RLP51, Receptor-like protein 51 in Arabidopsis thaliana

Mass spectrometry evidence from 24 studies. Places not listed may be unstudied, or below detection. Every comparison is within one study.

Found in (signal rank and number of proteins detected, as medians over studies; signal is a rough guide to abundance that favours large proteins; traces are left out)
- leaf trichomes — no. 220 of 940 (1 study)
- shoot — no. 1800 of 4500 (2 studies, 1500 to 2100)
- leaf — no. 2300 of 4000 (2 studies, 1900 to 2700)
- seedling — no. 2700 of 5200 (8 studies, middle half 2500 to 3200)
- rosette — no. 3000 of 4600 (2 studies, 2600 to 3400)
- seed — no. 3900 of 7800 (1 study)
- whole plant — no. 3100 of 4600 (3 studies, 2300 to 5700)
- root — no. 4200 of 7600 (3 studies, 3000 to 4900)

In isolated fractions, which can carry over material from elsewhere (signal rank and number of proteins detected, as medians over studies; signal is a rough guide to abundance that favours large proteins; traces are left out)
- cultured cells, clathrin-coated vesicles — no. 590 of 3400 (1 study)
- root, plasma membrane — no. 1000 of 4800 (1 study)

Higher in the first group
- seeds of Arabidopsis thaliana accession Cvi-0 vs seeds of Arabidopsis thaliana accession Col-0; Cvi-0 vs Col-0, imbibed seeds, polysomal fraction: 2.4x (n=3)

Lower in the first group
- leaves of mature rosette of Arabidopsis thaliana; ciaf1-1 mutant vs wild type Col-0: 1.3x (n=2)
- whole seedlings of Arabidopsis thaliana Col-0 grown 3 days in the dark; 72 h white light vs 0 h (etiolated): 1.7x (n=3)
- whole seedlings of Arabidopsis thaliana Col-0 grown 3 days in the dark; 96 h white light vs 0 h (etiolated): 1.9x (n=3)

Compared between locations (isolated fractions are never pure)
- Arabidopsis thaliana; purified trichomes vs trichome-depleted leaf: quantified only in Purified trichomes (n=4)